# APZ42_013175, Enhancer of mRNA-decapping protein, Daphnia magna

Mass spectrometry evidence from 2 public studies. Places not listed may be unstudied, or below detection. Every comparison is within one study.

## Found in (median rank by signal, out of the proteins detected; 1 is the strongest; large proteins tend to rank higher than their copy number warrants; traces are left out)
* gut	rank 1500 of 5000 (1 study)
* whole organism	rank 1300 of 2300 (1 study)
* whole body	rank 1800 of 4400 (1 study)